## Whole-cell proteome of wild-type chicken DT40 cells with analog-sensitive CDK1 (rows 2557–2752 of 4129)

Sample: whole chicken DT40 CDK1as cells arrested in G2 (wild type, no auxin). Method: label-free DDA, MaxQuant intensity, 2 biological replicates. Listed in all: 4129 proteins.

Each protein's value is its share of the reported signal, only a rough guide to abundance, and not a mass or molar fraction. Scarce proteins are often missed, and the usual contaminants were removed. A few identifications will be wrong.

Symbol	Description	Amount (ppm)
NAF1	H/ACA ribonucleoprotein complex non-core subunit NAF1	16
Kifbp	KIF-binding protein	16
WRAP53	Telomerase Cajal body protein 1	16
MRPS25	Small ribosomal subunit protein mS25	16
SYNGR3	Synaptogyrin	16
FAM175B	Family with sequence similarity 175 member B	16
RABGGTB	Geranylgeranyl transferase type-2 subunit beta	16
CRAT	Carnitine O-acetyltransferase	16
RRN3	RRN3 homolog, RNA polymerase I transcription factor	16
PRKD1	Serine/threonine-protein kinase	16
COG3	Conserved oligomeric Golgi complex subunit 3	16
KDM2A	Lysine demethylase 2A	16
NELFE	Negative elongation factor E	16
SNX11	Sorting nexin 11	16
LIMD1	LIM domain-containing protein 1	16
SNAP91	Synaptosome associated protein 91	16
LOC101750560	non-specific serine/threonine protein kinase	16
IWS1	Interacts with SUPT6H, CTD assembly factor 1	16
RPP14	Hydroxyacyl-thioester dehydratase type 2	15
PAXBP1	PAX3 and PAX7 binding protein 1	15
A0A8V0ZRL8	J domain-containing protein	15
PELO	Protein pelota homolog	15
LSM7	LSM7 homolog, U6 small nuclear RNA and mRNA degradation associated	15
INTS2	Integrator complex subunit 2	15
MRPL53	Large ribosomal subunit protein mL53	15
CPT2	Carnitine O-palmitoyltransferase 2, mitochondrial	15
GNAI1	Guanine nucleotide-binding protein G(i) subunit alpha-1	15
TRIM39.2	Tripartite motif containing 39.2	15
TLK2	Tousled like kinase 2	15
GMPR2	GMP reductase	15
SEC11C	Signal peptidase complex catalytic subunit SEC11	15
NUB1	Negative regulator of ubiquitin like proteins 1	15
BRCC3	BRCA1/BRCA2-containing complex subunit 3	15
HN1	Hematological and neurological expressed 1	15
MRPS21	Mitochondrial ribosomal protein S21	15
LAMTOR2	Late endosomal/lysosomal adaptor, MAPK and MTOR activator 2	15
NLN	Neurolysin, mitochondrial	15
LUC7L	LUC7 like	15
TARBP2	RISC-loading complex subunit TARBP2	15
KIF2A	Kinesin-like protein KIF2A	15
GET4	Golgi to ER traffic protein 4 homolog	15
NEIL1	Nei like DNA glycosylase 1	15
HEATR5B	HEAT repeat containing 5B	15
NFYC	Nuclear transcription factor Y subunit gamma	15
ADPRS	ADP-ribosylhydrolase ARH3	15
PTGR1	Prostaglandin reductase 1	15
HACD3	Very-long-chain (3R)-3-hydroxyacyl-CoA dehydratase	15
DGKA	Diacylglycerol kinase	15
LOC107050177	DR1 associated protein 1	15
NDUFAB1	Acyl carrier protein	15
ERG28	Ergosterol biosynthesis 28 homolog	15
A0A8V0WZG3	DH domain-containing protein	15
RPP30	Ribonuclease P/MRP subunit p30	15
CBFB	Core-binding factor beta subunit	15
KDM3A	Lysine-specific demethylase 3A	15
RPS6KB1	Ribosomal protein S6 kinase	15
MOSPD1	Motile sperm domain containing 1	15
TRDMT1	tRNA aspartic acid methyltransferase 1	15
RAB9A	RAB9A, member RAS onco family	15
CELF1	CUGBP Elav-like family member 1	15
GLTSCR2	Ribosome biogenesis protein NOP53	15
TXNL4A	Thioredoxin like 4A	15
CYBB	Cytochrome b-245 heavy chain	14
TSPO	Translocator protein	14
GADD45GIP1	Large ribosomal subunit protein mL64	14
PPM1F	Protein phosphatase, Mg2+/Mn2+ dependent 1F	14
HDAC3	Histone deacetylase 3	14
MOSPD2	Motile sperm domain containing 2	14
FTH	Ferritin heavy chain	14
APIP	Methylthioribulose-1-phosphate dehydratase	14
TIMM9	Mitochondrial import inner membrane translocase subunit Tim9	14
F1P137	Methionine--tRNA ligase, mitochondrial	14
CYB561A3	Lysosomal membrane ascorbate-dependent ferrireductase CYB561A3	14
MAT2B	Methionine adenosyltransferase 2 subunit beta	14
TNFAIP8	Tumor necrosis factor alpha-induced protein 8	14
MRPL27	Mitochondrial ribosomal protein L27	14
A0A8V0X667	Uncharacterized protein	14
MRPS24	28S ribosomal protein S24, mitochondrial	14
ASH2L	ASH2 like histone lysine methyltransferase complex subunit	14
IGBP1	Immunoglobulin-binding protein 1	14
CPSF4	Cleavage and polyadenylation specificity factor subunit 4	14
ARPC5	Actin related protein 2/3 complex subunit 5	14
WASF2	Wiskott-Aldrich syndrome protein family member	14
LYRM4	LYR motif containing 4	14
SPHK1	Sphingosine kinase 1	14
BIRC5	Baculoviral IAP repeat containing 5	14
XYLB	Xylulose kinase	14
WTAP	Pre-mRNA-splicing regulator WTAP	14
TXNDC17	Thioredoxin domain-containing protein	14
DPY30	Dpy-30, histone methyltransferase complex regulatory subunit	14
DCTD	dCMP deaminase	14
CDKN2C	Cyclin dependent kinase inhibitor 2C	14
MTMR14	Myotubularin related protein 14	14
TMA16	Translation machinery-associated protein 16	14
HERC1	HECT and RLD domain containing E3 ubiquitin protein ligase family member 1	14
RTCA	RNA 3-terminal phosphate cyclase	14
FAM103A1	Family with sequence similarity 103 member A1	14
LOC107050463	Uncharacterized protein	14
CCDC43	Coiled-coil domain-containing protein 43	14
A0A8V0ZGD1	Uncharacterized protein	14
CHCHD2	Coiled-coil-helix-coiled-coil-helix domain containing 2	14
SEC62	Translocation protein SEC62	14
GANC	Glucosidase alpha, neutral C	14
MAFK	Transcription factor MafK	14
PIP5K1A	Phosphatidylinositol-4-phosphate 5-kinase type 1 alpha	14
BNAS2	BASH/BLNK N-terminal associated protein 2	14
GGA1	Golgi associated, gamma adaptin ear containing, ARF binding protein 1	14
HOOK1	Protein Hook homolog 1	14
SH3GL1	Endophilin-A2	14
RBBP6	RB binding protein 6, ubiquitin ligase	14
CHTF18	Chromosome transmission fidelity factor 18	13
UBL5	Ubiquitin-like protein 5	13
HEXIM1	HEXIM P-TEFb complex subunit 1	13
ABCB1	ATP binding cassette subfamily B member 1	13
EPN3	Epsin 3	13
RAB5B	Ras-related protein Rab-5B	13
RRAS	Related RAS viral (r-ras) onco homolog	13
TBL1XR1	Transducin beta like 1 X-linked receptor 1	13
EXOC3	Exocyst complex component 3	13
GCSH	Glycine cleavage system H protein, mitochondrial	13
MRPS33	Small ribosomal subunit protein mS33	13
MTO1	Protein MTO1 homolog, mitochondrial	13
GIPC1	GIPC PDZ domain containing family member 1	13
RNLS	Renalase, FAD-dependent amine oxidase	13
PACSIN2	Protein kinase C and casein kinase substrate in neurons protein 2	13
HTATIP2	Oxidoreductase HTATIP2	13
DENND3	DENN domain containing 3	13
AP3S1	Adaptor related protein complex 3 sigma 1 subunit	13
FAM91A1	Family with sequence similarity 91 member A1	13
ANAPC5	Anaphase-promoting complex subunit 5	13
RNF126	RING-type E3 ubiquitin transferase	13
RPP38	Ribonuclease P/MRP subunit p38	13
SCARB2	Scavenger receptor class B member 2	13
TOR1AIP1	Torsin-1A-interacting protein 1	13
TARBP1	TAR (HIV-1) RNA binding protein 1	13
HYCC1	Hyccin	13
UBE3C	HECT-type E3 ubiquitin transferase	13
NOA1	Nitric oxide associated 1	13
LSM5	U6 snRNA-associated Sm-like protein LSm5	13
INTS10	Integrator complex subunit 10	13
DDX49	RNA helicase	13
RAB35	RAB35, member RAS onco family	13
NAPG	Gamma-soluble NSF attachment protein	13
CERS2	Ceramide synthase 2	13
CACTIN	Splicing factor Cactin	13
VTI1B	Vesicle transport through interaction with t-SNAREs 1B	13
PDXDC1	Pyridoxal dependent decarboxylase domain containing 1	13
NAA30	N-alpha-acetyltransferase 30, NatC catalytic subunit	13
NDUFC2	NADH dehydrogenase [ubiquinone] 1 subunit C2	13
POLR3B	DNA-directed RNA polymerase subunit beta	13
COMMD2	COMM domain containing 2	13
AMPD2	AMP deaminase	13
ARGLU1	Arginine and glutamate-rich protein 1	13
ARL1	ADP ribosylation factor like GTPase 1	13
ECD	Ecdysoneless cell cycle regulator	13
A0A8V0Z7A5	Protein FAM136A	13
PIK3CG	phosphatidylinositol-4,5-bisphosphate 3-kinase	13
SURF6	Surfeit 6	13
LOC100857358	DNA helicase	13
GAA2	P-type domain-containing protein	13
UBXN7	UBX domain-containing protein 7	13
RNF123	RING-type E3 ubiquitin transferase	13
CDK5	Cell division protein kinase 5	13
VIPAS39	Spermatogenesis-defective protein 39 homolog	13
MYCBP	MYC binding protein	13
HPCAL1	Hippocalcin-like protein 1	13
C7orf26	Integrator complex subunit 15	13
CHCHD10	Coiled-coil-helix-coiled-coil-helix domain containing 10	13
CDC27	Cell division cycle protein 27 homolog	13
POLR2D	RNA polymerase II subunit D	13
VPS18	Vacuolar protein sorting-associated protein 18 homolog	13
C19orf60	Required for excision 1-B domain containing	13
ELMO2	Engulfment and cell motility 2	13
LOC107056275	F-box domain-containing protein	12
LRBA	LPS responsive beige-like anchor protein	12
NECAP1	Adaptin ear-binding coat-associated protein 1	12
COG2	Conserved oligomeric Golgi complex subunit 2	12
GNG7	Guanine nucleotide-binding protein subunit gamma	12
MRE11	Double-strand break repair protein MRE11	12
PAK1IP1	p21-activated protein kinase-interacting protein 1-like	12
PPM1A	Protein phosphatase 1A	12
THG1L	tRNA(His) guanylyltransferase	12
RAB3A	Ras-related protein Rab-3	12
TRMT61B	tRNA (adenine(58)-N(1))-methyltransferase	12
SH3GLB1	Endophilin-B1	12
PICALM	Phosphatidylinositol binding clathrin assembly protein	12
DDX31	ATP-dependent RNA helicase	12
NT5DC1	5-nucleotidase domain containing 1	12
USE1	Vesicle transport protein USE1	12
RABIF	RAB interacting factor	12
CDK9	Cyclin-dependent kinase 9	12
SPEN	Spen family transcriptional repressor	12
MCAT	Malonyl-CoA-acyl carrier protein transacylase	12
TRMT5	tRNA (guanine(37)-N1)-methyltransferase	12
CRELD2	Cysteine rich with EGF like domains 2	12
CCNDBP1	Cyclin D1 binding protein 1	12